## Mus musculus Taf5, Transcription initiation factor TFIID subunit 5 [Q8C092]

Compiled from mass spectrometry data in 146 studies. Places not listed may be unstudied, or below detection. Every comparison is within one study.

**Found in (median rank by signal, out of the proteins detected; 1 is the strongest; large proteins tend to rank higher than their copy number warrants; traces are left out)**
- MIN6 cells	no. 170 of 8300 (1 study)
- spermatocytes	no. 1400 of 7000 (1 study)
- spinal cord macrophages	no. 1800 of 8400 (1 study)
- round spermatids	no. 1900 of 7000 (1 study)
- naive CD4+ T cells	no. 1900 of 4500 (1 study)
- E0771 cells	no. 2400 of 6000 (1 study)
- spleen B cells	no. 2400 of 5900 (2 studies, 2100 to 2700)
- spermatogonia	no. 2600 of 7300 (1 study)
- T cells	no. 2400 of 6100 (3 studies, 1900 to 4100)
- Neuro-2a cells	no. 2700 of 7200 (2 studies, 1300 to 4000)
- activated CD4+ T cells	no. 2200 of 4600 (2 studies, 2000 to 2400)
- activated B cells	no. 2900 of 7800 (2 studies, 2600 to 3300)
- Hepa 1-6 cells	no. 2900 of 7800 (1 study)
- testis	no. 3000 of 7800 (4 studies, 2100 to 4100)
- bone marrow inflammatory monocytes	no. 2800 of 6700 (1 study)
- mini-oocytes	no. 2600 of 6000 (1 study)
- pluripotent stem cells	no. 2900 of 7000 (1 study)
- CD4+ T cells	no. 3000 of 7100 (7 studies, 1800 to 4000)
- somites	no. 3200 of 7500 (1 study)
- spleen T cells	no. 2100 of 3300 (1 study)
- microglia	no. 3100 of 7000 (5 studies, 1100 to 3600)
- gastruloids	no. 2700 of 5000 (1 study)
- blood progenitor cells	no. 3500 of 8300 (1 study)
- anterior presomitic mesoderm	no. 3400 of 7500 (1 study)
- B cells	no. 3000 of 6000 (3 studies, 2200 to 3000)
- embryonic stem cells	no. 3000 of 5600 (15 studies, middle half 2800 to 3100)
- Th17 cells	no. 3100 of 6000 (1 study)
- C2C12 cells	no. 3400 of 7200 (1 study)
- bone marrow pro/pre-B cells	no. 2600 of 4200 (1 study)
- mIMCD-3 cells	no. 2900 of 5100 (2 studies, 2500 to 3300)
- CD8+ T cells	no. 3400 of 6800 (9 studies, middle half 3200 to 4200)
- Th2 cells	no. 3500 of 7200 (2 studies, 3200 to 3700)
- MII oocytes	no. 3000 of 5200 (2 studies, 3000 to 3100)
- naive CD8+ T cells	no. 2900 of 4700 (2 studies, 2600 to 3200)
- bone marrow-derived macrophages	no. 3800 of 8000 (2 studies, 3600 to 3900)
- posterior presomitic mesoderm	no. 3600 of 7400 (1 study)
- embryo head	no. 3600 of 7400 (1 study)
- hepatoma cells	no. 3900 of 8600 (1 study)
- retinal progenitor cells	no. 2900 of 4700 (1 study)
- kidney glomerulus	no. 4000 of 8800 (1 study)
- lymph node T cells	no. 3600 of 7000 (1 study)
- NIH-3T3 cells	no. 3600 of 6800 (2 studies, 3300 to 3900)
- natural killer cells	no. 3000 of 4600 (1 study)
- lung adenocarcinoma cells	no. 3300 of 5500 (1 study)
- immortalized bone marrow-derived macrophages	no. 3100 of 5100 (1 study)
- forebrain excitatory neurons	no. 3000 of 4700 (1 study)
- MutuDC cells	no. 3600 of 6400 (1 study)
- B16-F10 cells	no. 3900 of 7400 (1 study)
- bone marrow neutrophils	no. 2900 of 4200 (1 study)
- GT1-7 cells	no. 2900 of 4200 (1 study)
- glomeruli	no. 4500 of 9700 (1 study)
- brain endothelial cells	no. 3600 of 6400 (2 studies, 2900 to 4400)
- ovary	no. 4100 of 7900 (1 study)
- ML-1 cells	no. 4000 of 7000 (1 study)
- lung	no. 4400 of 8500 (4 studies, 3900 to 4900)
- liver	no. 4300 of 7800 (7 studies, 350 to 7000)
- stomach	no. 4300 of 7700 (1 study)
- head	no. 3700 of 5800 (1 study)
- jejunum	no. 4300 of 7600 (2 studies, 3500 to 5200)
- astrocytes	no. 3700 of 5500 (1 study)
- MEF cells	no. 3600 of 5100 (1 study)
- thymus	no. 4400 of 7900 (2 studies, 4300 to 4500)
- blood myeloid cells	no. 3900 of 6000 (1 study)
- Ba/F3 cells	no. 3700 of 5300 (2 studies, 3400 to 3900)
- pancreatic epithelial cells	no. 3700 of 5400 (1 study)
- retina	no. 4400 of 7500 (2 studies)
- hepatocytes	no. 4300 of 7100 (2 studies, 3600 to 5000)
- LLC cells	no. 3800 of 5500 (1 study)
- spleen	no. 4700 of 8500 (4 studies, 3700 to 4800)
- cytotoxic T cells	no. 4200 of 6700 (4 studies, 3700 to 4600)
- AML cells	no. 3900 of 5600 (1 study)
- spinal cord stem cell cultures	no. 4800 of 7700 (1 study)
- colon epithelial cells	no. 4900 of 7700 (1 study)
- peritoneal macrophages	no. 4600 of 6800 (1 study)
- IMG microglial cells	no. 5000 of 7700 (2 studies, 4800 to 5300)
- fibroblasts	no. 5200 of 7900 (1 study)
- colon	no. 5900 of 9400 (2 studies, 5700 to 6100)
- embryonic fibroblasts	no. 5500 of 8200 (5 studies, 4300 to 6000)
- brain	no. 6500 of 9400 (3 studies, 5600 to 6900)
- kidney	no. 7100 of 11000 (1 study)

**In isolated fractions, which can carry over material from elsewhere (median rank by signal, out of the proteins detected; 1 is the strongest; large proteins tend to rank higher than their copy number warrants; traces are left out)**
- embryonic stem cells, nuclear extract	no. 660 of 3800 (1 study)
- C2C12 cells, nucleus	no. 840 of 5800 (1 study)
- liver, pericentric heterochromatin	no. 580 of 2100 (1 study)
- embryonic stem cells, nucleus	no. 1600 of 6700 (1 study)

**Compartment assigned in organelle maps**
- nuclear chromatin	E14TG2a cells
- chromatin	E14TG2a cells

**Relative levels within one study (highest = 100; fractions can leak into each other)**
- microglia 100, cultured microglia 13, BV-2 cells 9
- fractions of neural stem cells: nucleus 100, whole 24, cytosol 16

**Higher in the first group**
- wild-type C. rodentium-attached cells (6 dpi) vs uninfected [EpCAM+ colonic epithelial cells sorted from distal colon of C57BL/6 mice]: 1.3× (n=3)
- CRM12 C. rodentium-attached cells (6 dpi) vs uninfected [EpCAM+ colonic epithelial cells sorted from distal colon of C57BL/6 mice]: 1.3× (n=3)
- day 4 neutrophils vs day 0 progenitors, control cells [neutrophils differentiated from mouse Hoxb8 cells for 4 days vs mouse Hoxb8 cell-derived progenitors, before differentiation]: 1.6× (n=3)

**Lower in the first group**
- LPS and IL-4 (24 h) vs naive [CD19+ B cells sorted from lymph nodes of adult C57BL/6 mice]: 1.6× (n=3)
- anti-CD40 + IL-4 (40 h) vs naive [B cells purified from lymph nodes of adult C57BL/6 mice]: 1.6× (n=3)
- anti-IgM (40 h) vs naive [B cells purified from lymph nodes of adult C57BL/6 mice]: 2× (n=3)
- anti-IgM + anti-CD40 (40 h) vs naive [B cells purified from lymph nodes of adult C57BL/6 mice]: 1.9× (n=3)
- anti-IgM + anti-CD40 + IL-4 (40 h) vs naive [B cells purified from lymph nodes of adult C57BL/6 mice]: 1.7× (n=3)
- CD3/CD28 stimulation for 48 h vs not stimulated, Foxk1 knockout [CD8+ T cells from wild-type mice]: 1.5× (n=4)
- 72 h vs 0 h [mouse embryonic stem cell-derived gastruloids]: 1.5× (n=3)
- 96 h vs 0 h [mouse embryonic stem cell-derived gastruloids]: 1.5× (n=3)
- 4 weeks vs 1 week of age [kidney of C57BL/6J mice]: 1.9× (n=10)
- IL-4 vs untreated [cultured primary mouse mast cells]: 2.1× (n=4)
- IgE and IL-4 vs untreated [cultured primary mouse mast cells]: 3.4× (n=4)
- IgE and IL-33 vs untreated [cultured primary mouse mast cells]: 1.9× (n=4)
- IL-4 and IL-33 vs untreated [cultured primary mouse mast cells]: 3.8× (n=4)
- IgE, IL-4 and IL-33 vs untreated [cultured primary mouse mast cells]: 3.8× (n=4)
- cold (5 °C) vs thermoneutral (30 °C), 3 weeks [subcutaneous white adipose tissue of male C57BL/6J mice]: 2.4× (n=5)

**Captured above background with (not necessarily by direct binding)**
- BRD2 (anti-mAID) pull-down vs IgG control [anti-mAID pull-downs from nuclear extracts of mouse embryonic stem cells with endogenous BRD2-mAID-V5]: quantified only in BRD2 pull-down (n=3)

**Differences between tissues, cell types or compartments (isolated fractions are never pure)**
- isolated brain endothelial cells vs full brain tissue [Mus musculus]: quantified only in Brain endothelial cells (n=4)
- kidney vs liver, ZT4 [Mus musculus nuclear extract]: 2.2× lower (n=3)
- nucleus vs whole cell input [mouse neural stem cells]: 4.1× higher (n=4)
- nucleus vs cytosol [mouse neural stem cells]: 6× higher (n=4)